Arabidopsis thaliana ATG18H – Autophagy-related protein 18h [Q8H1Q5]

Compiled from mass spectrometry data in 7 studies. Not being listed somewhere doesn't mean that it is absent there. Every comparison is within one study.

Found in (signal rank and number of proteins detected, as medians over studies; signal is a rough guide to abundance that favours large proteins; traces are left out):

- embryo | #1100 of 1900 (1 study)
- seedling | #3100 of 5400 (2 studies, 2900 to 3300)
- seed | #4900 of 7800 (1 study)

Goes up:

- Arabidopsis thaliana plants; carbon starvation vs control with carbon, in atg5 knockout: quantified only in atg5 carbon starvation (n=4)
- Arabidopsis thaliana plants; nitrogen starvation vs control with nitrogen, in atg5 knockout: 3.8-fold (n=4)
- Arabidopsis thaliana plants; nitrogen starvation vs control with nitrogen, in atg7 knockout: 2.5-fold (n=4)
- Arabidopsis thaliana plants; carbon starvation vs control with carbon, in atg8 nine-gene mutant: quantified only in atg8 carbon starvation (n=4)

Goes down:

- whole seedlings of Arabidopsis thaliana Col-0 grown 3 days in the dark; 24 h white light vs 0 h (etiolated): 1.9-fold (n=3)
- whole seedlings of Arabidopsis thaliana Col-0 grown 3 days in the dark; 72 h white light vs 0 h (etiolated): 5.5-fold (n=3)
- whole seedlings of Arabidopsis thaliana Col-0 grown 3 days in the dark; 96 h white light vs 0 h (etiolated): 3.9-fold (n=3)

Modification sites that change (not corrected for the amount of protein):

- S276 phosphorylation (Q8H1Q5): Arabidopsis thaliana suspension cell cultures; phosphate vs phosphate-starved: 5.4-fold lower (n=4)